petB (Cytochrome b6) in Arabidopsis thaliana [P56773]

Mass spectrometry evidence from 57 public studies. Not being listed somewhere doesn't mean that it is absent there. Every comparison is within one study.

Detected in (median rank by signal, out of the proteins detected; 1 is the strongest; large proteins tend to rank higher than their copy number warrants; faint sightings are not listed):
- rosette — #60 of 3800 (3 studies, 31 to 210)
- seedling (Arabidopsis thaliana with Actinacidiphila bryophytorum) — #140 of 2400 (1 study)
- leaf — #160 of 2500 (13 studies, middle half 66 to 510)
- seedling (Arabidopsis thaliana with Actinacidiphila cocklensis) — #180 of 2400 (1 study)
- shoot — #240 of 4100 (6 studies, 57 to 1700)
- seedling — #260 of 3800 (15 studies, middle half 130 to 490)
- whole plant — #320 of 4600 (5 studies, 99 to 2300)
- leaf epidermis (Arabidopsis thaliana with Fusarium graminearum) — #420 of 3600 (1 study)
- leaf epidermis — #510 of 3700 (1 study)
- seed — #1000 of 7800 (1 study)
- leaf trichomes — #420 of 940 (1 study)
- mature pollen — #940 of 3700 (1 study)
- dry seed — #910 of 2800 (1 study)

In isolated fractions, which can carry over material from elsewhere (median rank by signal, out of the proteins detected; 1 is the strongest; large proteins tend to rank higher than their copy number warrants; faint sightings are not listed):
- leaf, thylakoid BN-PAGE band 2 — #11 of 440 (1 study)
- shoot, thylakoids — #29 of 2600 (1 study)
- leaf, thylakoid BN-PAGE band 3 — #12 of 380 (1 study)
- chloroplasts — #44 of 2000 (2 studies, 27 to 62)
- leaf, thylakoid membranes — #37 of 1100 (3 studies, 31 to 66)
- leaf, membranes — #150 of 1500 (1 study)
- thylakoid, stroma lamellae — #98 of 410 (1 study)
- inflorescence, nuclei-enriched extract — #420 of 3200 (1 study)
- seed, polysomes — #650 of 5300 (1 study)
- seed, monosomes — #990 of 6300 (1 study)

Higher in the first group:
- whole seedlings of Arabidopsis thaliana Col-0 grown 3 days in the dark; 24 h white light vs 0 h (etiolated): 4.4x (n=3)
- whole seedlings of Arabidopsis thaliana Col-0 grown 3 days in the dark; 48 h white light vs 0 h (etiolated): 8.6x (n=3)
- whole seedlings of Arabidopsis thaliana Col-0 grown 3 days in the dark; 72 h white light vs 0 h (etiolated): 14x (n=3)
- whole seedlings of Arabidopsis thaliana Col-0 grown 3 days in the dark; 96 h white light vs 0 h (etiolated): 16x (n=3)
- Arabidopsis thaliana cell suspension cultures; light-grown vs dark-grown: 7.2x (n=4)

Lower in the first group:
- rosette leaves of hydroponically grown Arabidopsis thaliana Col-0 plants; iron deficiency vs control: 2.4x (n=4)
- rosette leaves of hydroponically grown Arabidopsis thaliana Col-0 plants; simultaneous copper and iron deficiency vs control: 3.6x (n=4)
- leaves of Arabidopsis thaliana plants; at2g04360-1/pfsc1-1 mutant vs wild type Col-0: 3x (n=4)
- seeds of Arabidopsis thaliana accession Cvi-0; imbibed (48 h) vs after-ripened seeds, monosomal fraction: 3.6x (n=3)
- seedlings of Arabidopsis thaliana Col-0; gun1-101 clpc1 double mutant (20 days) vs wild type (11 days): 2.8x (n=3)
- 3-day-old Arabidopsis thaliana seedlings; bpg2-2 mutant vs wild type: 5.6x (n=3)
- 3-day-old Arabidopsis thaliana seedlings; heterozygous uS10c deletion vs wild type: 2.4x (n=3)
- 3-day-old Arabidopsis thaliana seedlings; bpg2 mutant with heterozygous uS10c deletion vs wild type: 19x (n=3)
- seedlings of Arabidopsis thaliana Col-0; 150 mM NaCl for 2 days vs untreated, in Col-0: 2.9x (n=3)
- axenic Arabidopsis thaliana seedlings grown in vitro for 24 days; chs5 mutant vs Col-0 wild type, both mock-inoculated: 1.5x (n=3)
- 6-day-old Arabidopsis thaliana gun1-102 mutant seedlings; lincomycin vs untreated, in gun1-102 mutant: quantified only in gun1 control (n=3)
- whole Arabidopsis thaliana plants; var1-1 mutant vs wild type, under cold stress at 12 °C: 11x (n=3)
- shoots of 14-day-old Arabidopsis thaliana seedlings grown on MS Gelzan plates; proUBQ10::sfGFP-MfnG (OMY-producing) vs wild type: 1.9x (n=3)
- Arabidopsis thaliana Col-0 plants; carbon starvation vs control with carbon: 1.9x (n=4)
- Arabidopsis thaliana Col-0 plants; nitrogen starvation vs control with nitrogen: 2.8x (n=4)
- Arabidopsis thaliana plants; carbon starvation vs control with carbon, in atg5 knockout: 3.2x (n=4)
- Arabidopsis thaliana plants; nitrogen starvation vs control with nitrogen, in atg5 knockout: 2.8x (n=4); this study has 4 more such comparisons

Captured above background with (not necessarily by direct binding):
- anti-GFP pull-downs from three-week-old Arabidopsis thaliana plants; SWP73B-YFP pull-down vs YFP-only control: 2.4x (n=6)
- anti-GFP pull-downs from three-week-old Arabidopsis thaliana plants; SWP73A-YFP pull-down vs YFP-only control: 2.2x (n=6)

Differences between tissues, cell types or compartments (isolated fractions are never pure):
- Arabidopsis thaliana; purified trichomes vs trichome-depleted leaf: 31x lower (n=4)